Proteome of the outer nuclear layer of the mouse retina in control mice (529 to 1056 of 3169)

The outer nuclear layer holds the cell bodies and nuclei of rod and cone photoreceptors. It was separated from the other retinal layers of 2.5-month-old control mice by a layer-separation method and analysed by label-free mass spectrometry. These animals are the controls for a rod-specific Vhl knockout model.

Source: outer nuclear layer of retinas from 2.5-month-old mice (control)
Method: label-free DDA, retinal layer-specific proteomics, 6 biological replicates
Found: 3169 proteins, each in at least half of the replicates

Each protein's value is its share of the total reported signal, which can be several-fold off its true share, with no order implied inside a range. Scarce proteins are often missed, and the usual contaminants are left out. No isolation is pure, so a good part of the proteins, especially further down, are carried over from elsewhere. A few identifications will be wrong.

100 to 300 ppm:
Aarsd1 (Alanyl-tRNA editing protein Aarsd1); Abat (4-aminobutyrate aminotransferase, mitochondrial); Acaa2 (3-ketoacyl-CoA thiolase, mitochondrial); Acadm (Medium-chain specific acyl-CoA dehydrogenase, mitochondrial); Acat1 (Acetyl-CoA acetyltransferase, mitochondrial); Aco1 (Cytoplasmic aconitate hydratase); Acsl1 (Long-chain-fatty-acid--CoA ligase 1); Actn1 (Alpha-actinin-1); Actr1a (Alpha-centractin); Actr2 (Actin-related protein 2); Acy1 (Aminoacylase-1); Add3 (Gamma-adducin); Adk (Adenosine kinase); Adprh (ADP-ribosylhydrolase ARH1); Adprs (ADP-ribosylhydrolase ARH3); Ago2 (Protein argonaute-2); Ahcyl1 (S-adenosylhomocysteine hydrolase-like protein 1).
Aipl1 (Aryl-hydrocarbon-interacting protein-like 1); Ak1 (Adenylate kinase isoenzyme 1); Akr1a1 (Aldo-keto reductase family 1 member A1); Akr7a2 (Aflatoxin B1 aldehyde reductase member 2); Alad (Delta-aminolevulinic acid dehydratase); Aldh1a1 (Aldehyde dehydrogenase 1A1); Aldh7a1 (Alpha-aminoadipic semialdehyde dehydrogenase); Aldh9a1 (4-trimethylaminobutyraldehyde dehydrogenase); Alkbh5 (RNA demethylase ALKBH5); Amer2 (APC membrane recruitment protein 2); Amph (Amphiphysin); Ank2 (Ankyrin-2); Ap2a1 (AP-2 complex subunit alpha-1); Ap2b1 (AP-2 complex subunit beta); Apeh (Acylamino-acid-releasing enzyme); Apmap (Adipocyte plasma membrane-associated protein); Arpc1a (Actin-related protein 2/3 complex subunit 1A).
Arpc2 (Actin-related protein 2/3 complex subunit 2); As3mt (Arsenite methyltransferase); Asl (Argininosuccinate lyase); Ass1 (Argininosuccinate synthase); Atic (Bifunctional purine biosynthesis protein ATIC); Atp1a2 (Sodium/potassium-transporting ATPase subunit alpha-2); Atp5pb (ATP synthase peripheral stalk subunit b, mitochondrial); Atp5pd (ATP synthase peripheral stalk subunit d, mitochondrial); Atp5po (ATP synthase peripheral stalk subunit OSCP, mitochondrial); Atp6v0a1 (V-type proton ATPase 116 kDa subunit a 1); Atp6v1d (V-type proton ATPase subunit D); Atp6v1e1 (V-type proton ATPase subunit E 1); Atp6v1h (V-type proton ATPase subunit H); Basp1 (Brain acid soluble protein 1); Bbs5 (BBSome complex member BBS5); Bcat1 (Branched-chain-amino-acid aminotransferase, cytosolic); Bclaf1 (Bcl-2-associated transcription factor 1).
Bdh1 (D-beta-hydroxybutyrate dehydrogenase, mitochondrial); Bin1 (Myc box-dependent-interacting protein 1); Bpnt1 (3'(2'),5'-bisphosphate nucleotidase 1); Bzw2 (eIF5-mimic protein 1); Cacybp (Calcyclin-binding protein); Calm2 (Calmodulin-2); Cap1 (Adenylyl cyclase-associated protein 1); Capza2 (F-actin-capping protein subunit alpha-2); Capzb (F-actin-capping protein subunit beta); Cbr1 (Carbonyl reductase [NADPH] 1); Cdc37 (Hsp90 co-chaperone Cdc37); Cdc42 (Cell division control protein 42 homolog); Cdh2 (Cadherin-2); Cdkn2aip (CDKN2A-interacting protein); Celf2 (CUGBP Elav-like family member 2); Cfdp1 (Craniofacial development protein 1); Ckap5 (Cytoskeleton-associated protein 5).
Ckmt1 (Creatine kinase U-type, mitochondrial); Clasp1 (CLIP-associating protein 1); Cmas (N-acylneuraminate cytidylyltransferase); Cmpk1 (UMP-CMP kinase); Cmtr1 (Cap-specific mRNA (nucleoside-2'-O-)-methyltransferase 1); Cnbp (CCHC-type zinc finger nucleic acid binding protein); Copb1 (Coatomer subunit beta); Cops5 (COP9 signalosome complex subunit 5); Cplx4 (Complexin-4); Crmp1 (Dihydropyrimidinase-related protein 1); Crx (Cone-rod homeobox protein); Cryz (Quinone oxidoreductase); Csnk2b (Casein kinase II subunit beta); Ctbp2 (C-terminal-binding protein 2); Ctcf (Transcriptional repressor CTCF); Ctnnb1 (Catenin beta-1); Cyb5r3 (NADH-cytochrome b5 reductase 3).
Cycs (Cytochrome c, somatic); Dars1 (Aspartate--tRNA ligase, cytoplasmic); Dbt (Lipoamide acyltransferase component of branched-chain alpha-keto acid dehydrogenase complex, mitochondrial); Dctn2 (Dynactin subunit 2); Ddost (Dolichyl-diphosphooligosaccharide--protein glycosyltransferase 48 kDa subunit); Ddx19a (ATP-dependent RNA helicase DDX19A); Ddx46 (Probable ATP-dependent RNA helicase DDX46); Dgke (Diacylglycerol kinase epsilon); Dis3 (Exosome complex exonuclease RRP44); Dlat (Dihydrolipoyllysine-residue acetyltransferase component of pyruvate dehydrogenase complex, mitochondrial); Dlg4 (Disks large homolog 4); Dnaja2 (DnaJ homolog subfamily A member 2); Dnajc9 (DnaJ homolog subfamily C member 9); Dnm1 (Dynamin-1); Dnm1l (Dynamin-1-like protein); Dpf3 (Zinc finger protein DPF3); Dpp3 (Dipeptidyl peptidase 3).
Dpysl5 (Dihydropyrimidinase-related protein 5); Echs1 (Enoyl-CoA hydratase, mitochondrial); Eef1b (Elongation factor 1-beta); Eef1d (Elongation factor 1-delta); Eif2s1 (Eukaryotic translation initiation factor 2 subunit 1); Eif2s2 (Eukaryotic translation initiation factor 2 subunit 2); Eif3a (Eukaryotic translation initiation factor 3 subunit A); Eif3b (Eukaryotic translation initiation factor 3 subunit B); Eif3c (Eukaryotic translation initiation factor 3 subunit C); Eif3i (Eukaryotic translation initiation factor 3 subunit I); Eif4a1 (Eukaryotic initiation factor 4A-I); Eif4a2 (Eukaryotic initiation factor 4A-II); Eif4h (Eukaryotic translation initiation factor 4H); Elob (Elongin-B); Eloc (Elongin-C); Esrrb (Steroid hormone receptor ERR2); Etfa (Electron transfer flavoprotein subunit alpha, mitochondrial).
Fam3c (Protein FAM3C); Farsa (Phenylalanine--tRNA ligase alpha subunit); Fau (Ubiquitin-like FUBI-ribosomal protein eS30 fusion protein); Fen1 (Flap endonuclease 1); Fh (Fumarate hydratase, mitochondrial); Frg1 (Protein FRG1); Fubp1 (Far upstream element-binding protein 1); Fxr1 (RNA-binding protein FXR1); G3bp2 (Ras GTPase-activating protein-binding protein 2); Gatd3 (Glutamine amidotransferase-like class 1 domain-containing protein 3, mitochondrial); Gde1 (Glycerophosphodiester phosphodiesterase 1); Get3 (ATPase GET3); Gmps (GMP synthase [glutamine-hydrolyzing]); Gnai2 (Guanine nucleotide-binding protein G(i) subunit alpha-2); Gnb3 (Guanine nucleotide-binding protein G(I)/G(S)/G(T) subunit beta-3); Gnb5 (Guanine nucleotide-binding protein subunit beta-5); Golga5 (Golgin subfamily A member 5).
Gorasp2 (Golgi reassembly-stacking protein 2); Gpkow (G-patch domain and KOW motifs-containing protein); Gpm6b (Neuronal membrane glycoprotein M6-b); Grhpr (Glyoxylate reductase/hydroxypyruvate reductase); Gtf2f2 (General transcription factor IIF subunit 2); Gtpbp1 (GTP-binding protein 1); Gucy2e (Retinal guanylyl cyclase 1); Hadha (Trifunctional enzyme subunit alpha, mitochondrial); Hagh (Hydroxyacylglutathione hydrolase, mitochondrial); Hars1 (Histidine--tRNA ligase, cytoplasmic); Hdac2 (Histone deacetylase 2); Hdgfl2 (Hepatoma-derived growth factor-related protein 2); Hibadh (3-hydroxyisobutyrate dehydrogenase, mitochondrial); Hint1 (Adenosine 5'-monophosphoramidase HINT1); Hnrnph2 (Heterogeneous nuclear ribonucleoprotein H2); Hnrnpll (Heterogeneous nuclear ribonucleoprotein L-like); Hnrnpul1 (Heterogeneous nuclear ribonucleoprotein U-like protein 1).
Hsd17b12 (Very-long-chain 3-oxoacyl-CoA reductase); Hspe1 (10 kDa heat shock protein, mitochondrial); Hyou1 (Hypoxia up-regulated protein 1); Iars2 (Isoleucine--tRNA ligase, mitochondrial); Idh3g (Isocitrate dehydrogenase [NAD] subunit gamma 1, mitochondrial); Ik (Protein Red); Ilkap (Integrin-linked kinase-associated serine/threonine phosphatase 2C); Impg1 (Interphotoreceptor matrix proteoglycan 1); Inpp1 (Inositol polyphosphate 1-phosphatase); Ipo5 (Importin-5); Kars1 (Lysine--tRNA ligase); Kcnb1 (Potassium voltage-gated channel subfamily B member 1); Kdm1a (Lysine-specific histone demethylase 1A); Kif2a (Kinesin-like protein KIF2A); Klhl36 (Kelch-like protein 36); Kpna2 (Importin subunit alpha-1); L2hgdh (L-2-hydroxyglutarate dehydrogenase, mitochondrial).
Lasp1 (LIM and SH3 domain protein 1); Lima1 (LIM domain and actin-binding protein 1); Lman1 (Protein ERGIC-53); Lrrc47 (Leucine-rich repeat-containing protein 47); Lrrc59 (Leucine-rich repeat-containing protein 59); Lsm8 (U6 snRNA-associated Sm-like protein LSm8); Luc7l3 (Luc7-like protein 3); Magohb (Protein mago nashi homolog 2); Map2k6 (Dual specificity mitogen-activated protein kinase kinase 6); Map6 (Microtubule-associated protein 6); Map7 (Ensconsin); Mapre2 (Microtubule-associated protein RP/EB family member 2); Mat2a (S-adenosylmethionine synthase isoform type-2); Mfn2 (Mitofusin-2); Mif (Macrophage migration inhibitory factor); Mpdz (Multiple PDZ domain protein); Msn (Moesin).
Mtco2 (Cytochrome c oxidase subunit 2); Mtdh (Protein LYRIC); Mtrex (Exosome RNA helicase MTR4); Myof (Myoferlin); Naca (Nascent polypeptide-associated complex subunit alpha, muscle-specific form); Nadk2 (NAD kinase 2, mitochondrial); Nae1 (NEDD8-activating enzyme E1 regulatory subunit); Nagk (N-acetyl-D-glucosamine kinase); Nap1l1 (Nucleosome assembly protein 1-like 1); Nars1 (Asparagine--tRNA ligase, cytoplasmic); Ncbp1 (Nuclear cap-binding protein subunit 1); Nceh1 (Neutral cholesterol ester hydrolase 1); Ncln (BOS complex subunit NCLN); Ndrg1 (Protein NDRG1); Ndrg3 (Protein NDRG3); Ndufa10 (NADH dehydrogenase [ubiquinone] 1 alpha subcomplex subunit 10, mitochondrial); Nedd4 (E3 ubiquitin-protein ligase NEDD4).
Nme1 (Nucleoside diphosphate kinase A); Nolc1 (Nucleolar and coiled-body phosphoprotein 1); Nptn (Neuroplastin); Nr2e3 (Photoreceptor-specific nuclear receptor); Nsfl1c (NSFL1 cofactor p47); Nt5c2 (Cytosolic purine 5'-nucleotidase); Nucks1 (Nuclear ubiquitous casein and cyclin-dependent kinase substrate 1); Nudc (Nuclear migration protein nudC); Numa1 (Nuclear mitotic apparatus protein 1); Nxf1 (Nuclear RNA export factor 1); Oat (Ornithine aminotransferase, mitochondrial); Ogdh (2-oxoglutarate dehydrogenase complex component E1); Oxct1 (Succinyl-CoA:3-ketoacid coenzyme A transferase 1, mitochondrial); Pabpn1 (Polyadenylate-binding protein 2); Pafah1b1 (Platelet-activating factor acetylhydrolase IB subunit beta); Pafah1b2 (Platelet-activating factor acetylhydrolase IB subunit alpha2); Pak2 (Serine/threonine-protein kinase PAK 2).
Pals2 (Protein PALS2); Parp1 (Poly [ADP-ribose] polymerase 1); Paxbp1 (PAX3- and PAX7-binding protein 1); Pcbp3 (Poly(rC)-binding protein 3); Pcif1 (mRNA (2'-O-methyladenosine-N(6)-)-methyltransferase); Pcmtd2 (Protein-L-isoaspartate O-methyltransferase domain-containing protein 2); Pcna (Proliferating cell nuclear antigen); Pcnp (PEST proteolytic signal-containing nuclear protein); Pdcl (Phosducin-like protein); Pde6b (Rod cGMP-specific 3',5'-cyclic phosphodiesterase subunit beta); Pde6d (Retinal rod rhodopsin-sensitive cGMP 3',5'-cyclic phosphodiesterase subunit delta); Pdhb (Pyruvate dehydrogenase E1 component subunit beta, mitochondrial); Pds5b (Sister chromatid cohesion protein PDS5 homolog B); Pdxk (Pyridoxal kinase); Pdxp (Chronophin); Pex5l (PEX5-related protein); Pfkfb2 (6-phosphofructo-2-kinase/fructose-2,6-bisphosphatase 2).
Pgm2l1 (Glucose 1,6-bisphosphate synthase); Pgrmc1 (Membrane-associated progesterone receptor component 1); Pin1 (Peptidyl-prolyl cis-trans isomerase NIMA-interacting 1); Pitpna (Phosphatidylinositol transfer protein alpha isoform); Pitpnm3 (Membrane-associated phosphatidylinositol transfer protein 3); Plrg1 (Pleiotropic regulator 1); Pnp (Purine nucleoside phosphorylase); Polr2a (DNA-directed RNA polymerase II subunit RPB1); Polr2b (DNA-directed RNA polymerase II subunit RPB2); Por (NADPH--cytochrome P450 reductase); Ppm1b (Protein phosphatase 1B); Ppp1r7 (Protein phosphatase 1 regulatory subunit 7); Ppp5c (Serine/threonine-protein phosphatase 5); Prdx3 (Thioredoxin-dependent peroxide reductase, mitochondrial); Prdx5 (Peroxiredoxin-5, mitochondrial); Prpf31 (U4/U6 small nuclear ribonucleoprotein Prp31); Prpf4 (U4/U6 small nuclear ribonucleoprotein Prp4).
Prpf6 (Pre-mRNA-processing factor 6); Prpsap2 (Phosphoribosyl pyrophosphate synthase-associated protein 2); Psma2 (Proteasome subunit alpha type-2); Psma4 (Proteasome subunit alpha type-4); Psma5 (Proteasome subunit alpha type-5); Psma7 (Proteasome subunit alpha type-7); Psmb3 (Proteasome subunit beta type-3); Psmb4 (Proteasome subunit beta type-4); Psmb6 (Proteasome subunit beta type-6); Psmb7 (Proteasome subunit beta type-7); Psmc1 (26S proteasome regulatory subunit 4); Psmc2 (26S proteasome regulatory subunit 7); Psmc3 (26S proteasome regulatory subunit 6A); Psmc4 (26S proteasome regulatory subunit 6B); Psmc5 (26S proteasome regulatory subunit 8); Psmd1 (26S proteasome non-ATPase regulatory subunit 1); Psmd11 (26S proteasome non-ATPase regulatory subunit 11).
Psmd3 (26S proteasome non-ATPase regulatory subunit 3); Psmd4 (26S proteasome non-ATPase regulatory subunit 4); Psmd5 (26S proteasome non-ATPase regulatory subunit 5); Psmd7 (26S proteasome non-ATPase regulatory subunit 7); Ptpn2 (Tyrosine-protein phosphatase non-receptor type 2); Puf60 (Poly(U)-binding-splicing factor PUF60); Pycr3 (Pyrroline-5-carboxylate reductase 3); Qars1 (Glutamine--tRNA ligase); Qdpr (Dihydropteridine reductase); Qrich1 (Transcriptional regulator QRICH1); Rab2a (Ras-related protein Rab-2A); Rab35 (Ras-related protein Rab-35); Rab3a (Ras-related protein Rab-3A); Rab7a (Ras-related protein Rab-7a); Rac1 (Ras-related C3 botulinum toxin substrate 1); Rad21 (Double-strand-break repair protein rad21 homolog); Rad23b (UV excision repair protein RAD23 homolog B).
Rala (Ras-related protein Ral-A); Ranbp2 (E3 SUMO-protein ligase RanBP2); Rars1 (Arginine--tRNA ligase, cytoplasmic); Rbm22 (Pre-mRNA-splicing factor RBM22); Rbm3 (RNA-binding protein 3); Rbmx (RNA-binding motif protein, X chromosome); Rbmxl1 (RNA binding motif protein, X-linked-like-1); Rcc1 (Regulator of chromosome condensation); Rdx (Radixin); Rnmt (mRNA cap guanine-N(7) methyltransferase); Rnps1 (RNA-binding protein with serine-rich domain 1); RO60 (RNA-binding protein Ro60); Rp1l1 (Retinitis pigmentosa 1-like 1 protein); Rpa1 (Replication protein A 70 kDa DNA-binding subunit); Rpl10a (Large ribosomal subunit protein uL1); Rpl11 (Large ribosomal subunit protein uL5); Rpl12 (Large ribosomal subunit protein uL11).
Rpl14 (Large ribosomal subunit protein eL14); Rpl19 (Large ribosomal subunit protein eL19); Rpl21 (Large ribosomal subunit protein eL21); Rpl22 (Large ribosomal subunit protein eL22); Rpl23 (Large ribosomal subunit protein uL14); Rpl27a (Large ribosomal subunit protein uL15); Rpl28 (Large ribosomal subunit protein eL28); Rpl29 (Large ribosomal subunit protein eL29); Rpl32 (Large ribosomal subunit protein eL32); Rpl35 (Large ribosomal subunit protein uL29); Rpl35a (Large ribosomal subunit protein eL33); Rpl4 (Large ribosomal subunit protein uL4); Rpl5 (Large ribosomal subunit protein uL18); Rpl7 (Large ribosomal subunit protein uL30); Rpl9 (Large ribosomal subunit protein uL6); Rpn2 (Dolichyl-diphosphooligosaccharide--protein glycosyltransferase subunit 2); Rps10 (Small ribosomal subunit protein eS10).
Rps13 (Small ribosomal subunit protein uS15); Rps15 (Small ribosomal subunit protein uS19); Rps16 (Small ribosomal subunit protein uS9); Rps19 (Small ribosomal subunit protein eS19); Rps2 (Small ribosomal subunit protein uS5); Rps20 (Small ribosomal subunit protein uS10); Rps23 (Small ribosomal subunit protein uS12); Rps24 (Small ribosomal subunit protein eS24); Rps25 (Small ribosomal subunit protein eS25); Rps7 (Small ribosomal subunit protein eS7); Rrp1b (Ribosomal RNA processing protein 1 homolog B); RtcA (RNA 3'-terminal phosphate cyclase); Rtn1 (Reticulon-1); Rtn3 (Reticulon-3); Rufy3 (Protein RUFY3); Samm50 (Sorting and assembly machinery component 50 homolog); Sap18 (Histone deacetylase complex subunit SAP18).
Sars1 (Serine--tRNA ligase, cytoplasmic); Sart1 (U4/U6.U5 tri-snRNP-associated protein 1); Sart3 (Spliceosome associated factor 3, U4/U6 recycling protein); Scp2 (Sterol carrier protein 2); Sec14l2 (SEC14-like protein 2); Sec22b (Vesicle-trafficking protein SEC22b); Septin2 (Septin-2); Septin4 (Septin-4); Septin8 (Septin-8); Sf3a3 (Splicing factor 3A subunit 3); Slc12a5 (Solute carrier family 12 member 5); Slc1a2 (Excitatory amino acid transporter 2); Slc25a11 (Mitochondrial 2-oxoglutarate/malate carrier protein); Slmap (Sarcolemmal membrane-associated protein); Sltm (SAFB-like transcription modulator); Smchd1 (Structural maintenance of chromosomes flexible hinge domain-containing protein 1); Snap91 (Clathrin coat assembly protein AP180).
Sncb (Beta-synuclein); Snrnp40 (U5 small nuclear ribonucleoprotein 40 kDa protein); Snrpd2 (Small nuclear ribonucleoprotein Sm D2); Snrpd3 (Small nuclear ribonucleoprotein Sm D3); Son (Protein SON); Sorbs2 (Sorbin and SH3 domain-containing protein 2); Spr (Sepiapterin reductase); Srp54 (Signal recognition particle subunit SRP54); Srrm1 (Serine/arginine repetitive matrix protein 1); Srrm2 (Serine/arginine repetitive matrix protein 2); Srsf5 (Serine/arginine-rich splicing factor 5); Ssrp1 (FACT complex subunit SSRP1); Stag2 (Cohesin subunit SA-2); Stoml2 (Stomatin-like protein 2, mitochondrial); Strap (Serine-threonine kinase receptor-associated protein); Strbp (Spermatid perinuclear RNA-binding protein); Suclg1 (Succinate--CoA ligase [ADP/GDP-forming] subunit alpha, mitochondrial).
Sugp2 (SURP and G-patch domain-containing protein 2); Sumo1 (Small ubiquitin-related modifier 1); Supt16h (FACT complex subunit SPT16); Supt6h (Transcription elongation factor SPT6); Sv2b (Synaptic vesicle glycoprotein 2B); Sympk (Symplekin); Tbcb (Tubulin-folding cofactor B); Tdrd7 (Tudor domain-containing protein 7); Terf2ip (Telomeric repeat-binding factor 2-interacting protein 1); Thop1 (Thimet oligopeptidase); Tial1 (Nucleolysin TIAR); Tjp2 (Tight junction protein 2); Tln2 (Talin-2); Tmed2 (Transmembrane emp24 domain-containing protein 2); Tmx1 (Thioredoxin-related transmembrane protein 1); Tnpo1 (Transportin-1); Tpt1 (Translationally-controlled tumor protein).
Tra2a (Transformer-2 protein homolog alpha); Trappc11 (Trafficking protein particle complex subunit 11); Trim2 (Tripartite motif-containing protein 2); Trnt1 (CCA tRNA nucleotidyltransferase 1, mitochondrial); Tsnax (Translin-associated protein X); Tub (Tubby protein); Tufm (Elongation factor Tu, mitochondrial); Twf1 (Twinfilin-1); Txn (Thioredoxin); Txndc5 (Thioredoxin domain-containing protein 5); Txnl1 (Thioredoxin-like protein 1); U2af1 (Splicing factor U2AF 35 kDa subunit); U2surp (U2 snRNP-associated SURP motif-containing protein); Uba3 (NEDD8-activating enzyme E1 catalytic subunit); Ube2m (NEDD8-conjugating enzyme Ubc12); Ube2n (Ubiquitin-conjugating enzyme E2 N); Ube2v1 (Ubiquitin-conjugating enzyme E2 variant 1).
Ublcp1 (Ubiquitin-like domain-containing CTD phosphatase 1); Ubtf (Nucleolar transcription factor 1); Ubxn7 (UBX domain-containing protein 7); Uchl5 (Ubiquitin carboxyl-terminal hydrolase isozyme L5); Uggt1 (UDP-glucose:glycoprotein glucosyltransferase 1); Ugp2 (UTP--glucose-1-phosphate uridylyltransferase); Upf1 (Regulator of nonsense transcripts 1); Uqcrfs1 (Cytochrome b-c1 complex subunit Rieske, mitochondrial); Uso1 (General vesicular transport factor p115); Usp5 (Ubiquitin carboxyl-terminal hydrolase 5); Vat1l (Synaptic vesicle membrane protein VAT-1 homolog-like); Vdac3 (Non-selective voltage-gated ion channel VDAC3); Vrk1 (Serine/threonine-protein kinase VRK1); Wars1 (Tryptophan--tRNA ligase, cytoplasmic); Wdr19 (WD repeat-containing protein 19); Wdr82 (WD repeat-containing protein 82); Xab2 (Pre-mRNA-splicing factor SYF1).
Xpnpep1 (Xaa-Pro aminopeptidase 1); Xpo1 (Exportin-1); Ywhab (14-3-3 protein beta/alpha); Ywhaq (14-3-3 protein theta); Znf22 (Zinc finger protein 22); Znf512 (Zinc finger protein 512).

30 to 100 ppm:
Abcb6 (ATP-binding cassette sub-family B member 6); Acaa1a (3-ketoacyl-CoA thiolase A, peroxisomal); Acad9 (Complex I assembly factor ACAD9, mitochondrial); Acot7 (Cytosolic acyl coenzyme A thioester hydrolase); Adss1 (Adenylosuccinate synthetase isozyme 1); Afdn (Afadin); Ap3b2 (AP-3 complex subunit beta-2); Arglu1 (Arginine and glutamate-rich protein 1); Arl1 (ADP-ribosylation factor-like protein 1); Armc6 (Armadillo repeat-containing protein 6); Atp6v1c1 (V-type proton ATPase subunit C 1); Bbs2 (BBSome complex member BBS2); Cbr4 (3-oxoacyl-[acyl-carrier-protein] reductase); Cbx8 (Chromobox protein homolog 8); Ccdc126 (Coiled-coil domain-containing protein 126); Copg2 (Coatomer subunit gamma-2); Cops6 (COP9 signalosome complex subunit 6); Cox4i1 (Cytochrome c oxidase subunit 4 isoform 1, mitochondrial); Cox6b1 (Cytochrome c oxidase subunit 6B1); Crb2 (Protein crumbs homolog 2); Crnkl1 (Crooked neck-like protein 1); Ctsb (Cathepsin B); Ddx39a (ATP-dependent RNA helicase DDX39A); Dido1 (Death-inducer obliterator 1); Dkc1 (H/ACA ribonucleoprotein complex subunit DKC1).
Dnajc7 (DnaJ homolog subfamily C member 7); Enoph1 (Enolase-phosphatase E1); Foxk1 (Forkhead box protein K1); Gabpa (GA-binding protein alpha chain); Gfus (GDP-L-fucose synthase); Gnas (Guanine nucleotide-binding protein G(s) subunit alpha isoforms XLas); Gnl2 (Nucleolar GTP-binding protein 2); Gstm1 (Glutathione S-transferase Mu 1); Gtf2f1 (General transcription factor IIF subunit 1); Gtpbp4 (GTP-binding protein 4); Hadhb (Trifunctional enzyme subunit beta, mitochondrial); Iars1 (Isoleucine--tRNA ligase, cytoplasmic); Icmt (Protein-S-isoprenylcysteine O-methyltransferase); Ide (Insulin-degrading enzyme); Ift80 (Intraflagellar transport protein 80 homolog); Ipo7 (Importin-7); Itpa (Inosine triphosphate pyrophosphatase); Luc7l (Putative RNA-binding protein Luc7-like 1); Mapk1 (Mitogen-activated protein kinase 1); Me2 (NAD-dependent malic enzyme, mitochondrial); Memo1 (Protein MEMO1); Nampt (Nicotinamide phosphoribosyltransferase); Nans (N-acetylneuraminate-9-phosphate synthase); Ncoa5 (Nuclear receptor coactivator 5); Ndufs2 (NADH dehydrogenase [ubiquinone] iron-sulfur protein 2, mitochondrial).
Ntm (Neurotrimin); Ola1 (Obg-like ATPase 1); Padi2 (Protein-arginine deiminase type-2); Paics (Bifunctional phosphoribosylaminoimidazole carboxylase/phosphoribosylaminoimidazole succinocarboxamide synthetase); Pdap1 (28 kDa heat- and acid-stable phosphoprotein); Pdha1 (Pyruvate dehydrogenase E1 component subunit alpha, somatic form, mitochondrial); Pdia6 (Protein disulfide-isomerase A6); Pes1 (Pescadillo homolog); Pfkm (ATP-dependent 6-phosphofructokinase, muscle type); Pgp (Glycerol-3-phosphate phosphatase); Phf5a (PHD finger-like domain-containing protein 5A); Phyhipl (Phytanoyl-CoA hydroxylase-interacting protein-like); Poldip3 (Polymerase delta-interacting protein 3); Ppie (Peptidyl-prolyl cis-trans isomerase E); Ppil4 (Peptidyl-prolyl cis-trans isomerase-like 4); Ppm1g (Protein phosphatase 1G); Ppme1 (Protein phosphatase methylesterase 1); Prpf3 (U4/U6 small nuclear ribonucleoprotein Prp3); Psmd6 (26S proteasome non-ATPase regulatory subunit 6); Rab10 (Ras-related protein Rab-10); Rab14 (Ras-related protein Rab-14); Rab18 (Ras-related protein Rab-18); Rars2 (Probable arginine--tRNA ligase, mitochondrial); Rbbp9 (Serine hydrolase RBBP9); Rbm25 (RNA-binding protein 25).
Rcc2 (Protein RCC2); Rpl30 (Large ribosomal subunit protein eL30); Rps12 (Small ribosomal subunit protein eS12); Rtf1 (RNA polymerase-associated protein RTF1 homolog); Scrn1 (Secernin-1); Scrn3 (Secernin-3); Sfxn3 (Sideroflexin-3); Sh3gl2 (Endophilin-A1); Skp1 (S-phase kinase-associated protein 1); Smarce1 (SWI/SNF-related matrix-associated actin-dependent regulator of chromatin subfamily E member 1); Smndc1 (Survival of motor neuron-related-splicing factor 30); Taok3 (Serine/threonine-protein kinase TAO3); Tfam (Transcription factor A, mitochondrial); Thoc2 (THO complex subunit 2); Thyn1 (Thymocyte nuclear protein 1); Usp14 (Ubiquitin carboxyl-terminal hydrolase 14); Usp4 (Ubiquitin carboxyl-terminal hydrolase 4); Vps35 (Vacuolar protein sorting-associated protein 35); Xrn2 (5'-3' exoribonuclease 2); Ybx1 (Y-box-binding protein 1); Ywhag (14-3-3 protein gamma); Yy1 (Transcriptional repressor protein YY1).